Gallus gallus SRSF2 (Serine/arginine-rich splicing factor 2)

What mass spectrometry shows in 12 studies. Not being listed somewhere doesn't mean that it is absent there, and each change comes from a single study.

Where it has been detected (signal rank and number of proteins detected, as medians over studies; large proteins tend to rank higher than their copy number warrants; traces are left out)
  brain [no. 440 of 6300 (1 study)]
  DT40 cells [no. 490 of 5100 (2 studies, 340 to 630)]
  DF-1 cells (Gallus gallus with Infectious bursal disease virus) [no. 760 of 2900 (1 study)]
  DF-1 cells [no. 810 of 2800 (1 study)]
  liver [no. 970 of 3300 (2 studies, 710 to 1200)]
  skeletal muscle [no. 630 of 1000 (1 study)]
  egg tooth [no. 740 of 1400 (1 study)]
  upper beak epithelium [no. 790 of 1500 (1 study)]
  embryonic fibroblasts [no. 1100 of 2300 (1 study)]
  midbrain [no. 3400 of 5800 (1 study)]
  bursa of Fabricius (Gallus gallus with Reticuloendotheliosis virus) [no. 3800 of 5600 (1 study)]

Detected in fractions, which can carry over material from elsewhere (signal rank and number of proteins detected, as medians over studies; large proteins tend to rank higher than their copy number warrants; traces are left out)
  DT40 cells, chromatin [no. 140 of 4200 (1 study)]

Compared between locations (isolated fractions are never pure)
  migrasomes (collagen) vs cell body — Gallus gallus embryo cells — 2.9-fold lower (n=3)
  migrasomes (trypsin) vs cell body — Gallus gallus embryo cells — 3-fold lower (n=2)

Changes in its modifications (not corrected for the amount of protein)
  T25 phosphorylation (P30352): 4 h incubation at 37.8 °C vs diapause — chicken embryos (blastoderm) — 1.5-fold lower (n=3)